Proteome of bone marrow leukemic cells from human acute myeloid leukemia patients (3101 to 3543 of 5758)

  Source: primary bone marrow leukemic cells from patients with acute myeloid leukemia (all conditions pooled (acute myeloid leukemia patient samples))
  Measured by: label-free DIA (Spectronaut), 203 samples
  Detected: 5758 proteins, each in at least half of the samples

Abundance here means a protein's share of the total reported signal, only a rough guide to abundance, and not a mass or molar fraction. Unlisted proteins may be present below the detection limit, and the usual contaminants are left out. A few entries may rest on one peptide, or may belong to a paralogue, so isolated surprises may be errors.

Gene	Share (ppm)
FOXK2	19
SPTLC2	19
TOR3A	19
VBP1	19
PEA15	19
STAM	19
PNPLA8	19
MRPL48	19
FGD3	19
IL2RG	19
PUM3	19
KDSR	19
MTPAP	19
MAP2K4	19
POLR2G	19
KYAT3	19
SLC25A4	19
ACSL4	19
CRNKL1	19
VNN1	19
COMMD10	19
TARS2	19
DNAJC10	19
UBE2O	19
ABRAXAS2	19
IAH1	19
DHX30	19
FLI1	19
ARFGEF1	19
NCOR1	19
NOP16	19
UNC45A	19
TESC	19
COMMD1	19
SPNS3	19
TBL2	19
FAM32A	19
MRPL15	19
AGL	19
TRRAP	19
XPC	18
PPP1R9B	18
SCAF8	18
RTCA	18
DGAT1	18
MAP1LC3B2/MAP1LC3B	18
RASAL3	18
TRIP11	18
BORCS6	18
HEXIM1	18
PDK1	18
RAB3D	18
NDUFAF7	18
ZNF787	18
GCN1	18
QNG1	18
BORCS5	18
CNOT3	18
TMEM165	18
XPO5	18
CNOT2	18
COMMD3-BMI1	18
TRIM4	18
THAP11	18
GYS1	18
RIC8A	18
SRC	18
MYG1	18
IPO7	18
ROCK2	18
WASHC4	18
SUMF1	18
PMF1	18
BOD1L1	18
PIK3C3	18
NRDC	18
GZMK	18
AGAP2	18
DNTTIP2	18
CES1	18
HSPA13	18
BAZ1A	18
GRWD1	18
TSPAN14	18
NPEPL1	18
USP24	18
STAB1	18
ACOT7	18
ACOT8	18
SULT1A3/SULT1A4	18
GUK1	18
SFSWAP	18
OXSM	18
NCK1	18
MBD2	18
PHAX	18
UBE4A	18
CPNE2	18
POLR1A	18
NUDCD1	18
AATF	18
MRPL16	18
PDLIM7	18
TRIM58	18
SURF6	18
PSME3IP1	18
GPD1L	18
GOSR2	18
FRMD8	18
ATP5MJ	18
HOOK3	18
SMARCD1	18
IRAG2	18
FHL3	18
CALD1	18
PTGS1	18
SQSTM1	18
PTMS	18
UPF2	18
IFITM3	18
FLYWCH2	18
RBM26	18
DNMT3A	18
YIPF4	18
PLBD1	18
NOC3L	18
FAM98A	18
DAGLB	18
ZNF185	18
GDE1	18
NMNAT1	18
IKBIP	18
DCAF7	18
TRIM65	18
RPF2	18
ISG15	18
EEFSEC	18
CTPS2	18
STRN3	18
INTS5	18
POGZ	18
IER3IP1	18
PIP4P1	18
THNSL1	18
POLR1D	18
RCC1L	18
UTP4	18
PLA2G4A	18
PAPOLA	18
IRF2BP1	18
DSN1	18
SYNE1	18
CD226	18
SLC16A1	18
ALDH1A1	18
OARD1	18
PPP2R5D	18
STXBP5	18
SCYL2	18
SNX27	18
AAMDC	18
BROX	18
CLP1	18
RAB3GAP2	18
RFK	18
CUL2	18
MACF1	18
DNAJC17	18
WIZ	17
VMA22	17
NKRF	17
STAT5B	17
TMEM38B	17
PPP5C	17
EMC8	17
POLR2I	17
SDF2	17
FADD	17
BDH2	17
TAF12	17
LYPLAL1	17
FARS2	17
FCGR2A	17
B3GAT3	17
IGF2R	17
EML4	17
POLD1	17
GPX7	17
ORMDL2	17
OGA	17
PPP1R10	17
SLC4A1AP	17
TRIM33	17
INTS6	17
TATDN1	17
MX2	17
GPKOW	17
GZMH	17
BET1L	17
MEN1	17
TMEM209	17
YTHDF2	17
ARHGAP27	17
INTS11	17
ASL	17
NVL	17
PRP4K	17
CDYL	17
TMEM263	17
ITIH1	17
EIPR1	17
NTMT1	17
PTPN2	17
BET1	17
FYTTD1	17
TAF5	17
PRPSAP1	17
YIPF5	17
ZMYM3	17
MIS12	17
EIF2B4	17
NAA25	17
STK24	17
EMC4	17
ARHGAP30	17
CNOT11	17
DCAKD	17
SLC27A2	17
CD81	17
CHORDC1	17
TFCP2	17
PNO1	17
PPP1R2	17
MFN1	17
IRGQ	17
MLH1	17
TIMM10B	17
DNAJC2	17
ATP11A	17
YTHDC1	17
NHLRC3	17
ITGA4	17
RRP8	17
CD3E	17
NOL10	17
FRZB	17
ACY1	17
PDLIM2	17
GRIPAP1	17
COMMD4	17
MCEMP1	17
DOCK10	17
TIMM29	17
MRPL57	17
LIMD1	17
FHIP2A	17
HSCB	17
SHMT1	17
TBC1D13	17
RBM28	17
HAX1	17
ZMAT2	17
MAD2L1	17
BORCS7	17
UBE2Z	17
NMI	17
SZRD1	17
RPS29	17
SOAT1	17
PLG	17
HSPA14	17
GTF3C5	17
RPL7L1	17
SPOUT1	17
RENBP	17
DDX56	17
AKAP8	17
MSL3	17
YTHDF3	17
EXOSC2	17
EXOC5	17
CBX8	17
SHPK	17
STK39	17
PUM2	17
GTF2F1	17
RCL1	17
KAT8	17
PREX1	16
PRNP	16
STUB1	16
GEMIN4	16
ZBTB11	16
PLOD1	16
MED15	16
TNPO3	16
DDX51	16
ZMYND8	16
WDR3	16
REXO2	16
ARL1	16
TAPBPL	16
ARHGEF7	16
CLPTM1L	16
DTD1	16
PNKP	16
LRRC25	16
VPS35L	16
NCAPG2	16
RBM34	16
ATG7	16
PPP1R12A	16
TDP1	16
COA4	16
EHMT2	16
POLR1E	16
REPS1	16
EML2	16
CLEC11A	16
PARS2	16
VPS37A	16
MCAT	16
TNS3	16
PLEKHA2	16
VPS45	16
KIN	16
CYRIA	16
DHX37	16
SIGMAR1	16
MLLT1	16
PURB	16
TLE3	16
UBR4	16
PHF3	16
SPRYD4	16
SLC25A40	16
ATP6AP2	16
SAP130	16
LMAN2L	16
C1orf174	16
CDC23	16
SPAG7	16
E9PSI1	16
FAM217B	16
SLK	16
DHCR7	16
LYRM7	16
TIMM22	16
ORM1	16
HARS2	16
SCRN1	16
CYFIP2	16
MIER1	16
TPRKB	16
AKT1	16
MGLL	16
BICD2	16
CUL4A	16
PPWD1	16
CWC22	16
CKLF	16
ATP2B1	16
PADI2	16
OPA3	16
RBMXL1	16
EED	16
DLGAP4	16
TLE4	16
GPN1	16
STRIP1	16
EFL1	16
RPRD1A	16
ATAD1	16
RAB11A	16
USF2	16
RABEP2	16
S1PR4	16
CENPC	16
EHHADH	16
EEA1	16
PRPF38A	16
POLB	16
NOP9	16
TRAPPC4	16
CCNH	16
TLR2	16
DAP3	16
PHF10	16
LILRB2	16
BCL11A	16
PPP4R3A	16
NCAPH	16
SDCBP	16
TRAPPC5	16
MTHFD1L	16
PHF14	16
TBCD	16
MAP4K1	16
FHIT	16
GGA3	16
SEPTIN1	16
CLUH	16
HMGN5	16
APOB	16
CENPB	16
IKBKG	16
TRADD	16
RPP25L	16
IPO9	16
SERPINA7	16
ARFGAP1	16
CASP7	16
VPS33B	16
CKAP5	16
SNX15	16
MRPL50	16
COG5	16
SPAG9	16
CD99L2	16
ABCD3	16
EHD4	16
MRPL33	16
BRD9	15
RAB35	15
MRPS10	15
ITPK1	15
CUL1	15
PTP4A2/PTP4A1	15
GZMA	15
TOR1AIP2	15
SLC29A1	15
SLC27A3	15
RMND1	15
RFX5	15
MAK16	15
ACYP2	15
STX5	15
NSMCE3	15
AK1	15
RPAP3	15
SLC15A4	15
PITPNA	15
TACC3	15